**TG 18:2_40:4**

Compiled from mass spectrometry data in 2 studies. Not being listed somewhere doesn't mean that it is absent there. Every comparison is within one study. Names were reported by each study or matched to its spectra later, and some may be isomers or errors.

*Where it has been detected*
• liver (Mus musculus) [1 study]
• liver tumor (Mus musculus) [1 study]

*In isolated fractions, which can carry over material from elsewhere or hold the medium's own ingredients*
• SH-SY5Y cells, endolysosomes (Homo sapiens) [1 study]

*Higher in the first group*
• high fat diet vs control diet, both PBS injected, in liver of adult male C57BL/6N mice: 6.5× (n=4)